TRAES_3BF092100100CFD_c1 – Glycine cleavage system P protein, Triticum aestivum

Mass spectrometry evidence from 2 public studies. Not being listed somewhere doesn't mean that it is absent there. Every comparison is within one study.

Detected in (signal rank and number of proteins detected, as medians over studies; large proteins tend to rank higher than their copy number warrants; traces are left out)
* root — no. 200 of 6100 (1 study)
* leaf — no. 1200 of 4100 (1 study)

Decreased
* drought (20% PEG-6000, 8 days) vs control — leaves of hydroponically grown wheat seedlings (cultivar Leningradskaya 6) — 2.2× (n=3)